**Saccharomyces cerevisiae GRH1 (GRASP65 homolog protein 1)**

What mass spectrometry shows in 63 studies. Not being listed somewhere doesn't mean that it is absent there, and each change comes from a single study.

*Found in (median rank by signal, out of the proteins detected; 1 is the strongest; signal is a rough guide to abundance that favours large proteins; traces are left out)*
  meiotic cells	#1100 of 2600 (1 study)
  cultured cells	#1500 of 3500 (57 studies, middle half 1200 to 1900)
  colonies	#1600 of 2500 (1 study)

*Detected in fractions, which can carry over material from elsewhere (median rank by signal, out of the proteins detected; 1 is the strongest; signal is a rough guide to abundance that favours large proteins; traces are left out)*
  cultured cells, nucleus	#680 of 3300 (1 study)
  cultured cells, 78,000 g pellet	#680 of 2800 (1 study)
  cultured cells, 24,000 g pellet	#880 of 3400 (1 study)

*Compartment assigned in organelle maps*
  golgi apparatus	yeast cells
  Golgi apparatus	yeast cells

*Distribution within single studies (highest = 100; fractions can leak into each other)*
  fractions of cultured cells: crude membranes 100, whole 50, carbonate-washed membranes 33, ER membranes, Rtn1 immunoisolation 31
  fractions of cultured cells: 78,000 g pellet 100, 24,000 g pellet 93, cytosol 50, 12,000 g pellet 49, down to 6,000 g pellet 23

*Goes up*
  wild-type Saccharomyces cerevisiae cells grown in SCD medium | tunicamycin (4 h) vs untreated | 1.5-fold (n=4)
  Saccharomyces cerevisiae chemostat cultures at dilution rate 0.2 per hour | nitrogen limitation (C/N 30) vs carbon limitation | 1.5-fold (n=2)
  Saccharomyces cerevisiae chemostat cultures at dilution rate 0.2 per hour | nitrogen limitation (C/N 50) vs carbon limitation | 1.7-fold (n=2)
  Saccharomyces cerevisiae chemostat cultures at dilution rate 0.2 per hour | nitrogen limitation (C/N 115) vs carbon limitation | 1.7-fold (n=2)
  chromatin fraction of alpha-factor G1-arrested Saccharomyces cerevisiae cells | Zeocin vs untreated, in wild-type cells | 1.5-fold (n=3)

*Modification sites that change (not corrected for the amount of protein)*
  S155 phosphorylation (Q04410): Saccharomyces cerevisiae BY4741 cells | starvation vs exponential growth | 2.1-fold higher (n=2)
  S164 phosphorylation (Q04410): Saccharomyces cerevisiae BY4741 cells | starvation vs exponential growth | 3.5-fold higher (n=2)
  S355 phosphorylation (Q04410): Saccharomyces cerevisiae wild-type cells grown in synthetic dextrose complete medium | nitrogen starvation vs exponential growth, wild type | 2.1-fold lower (n=6)
  S358 phosphorylation (Q04410): Saccharomyces cerevisiae cells grown in SD medium | 8 days of starvation vs exponential growth, both untreated | 2.1-fold lower (n=3)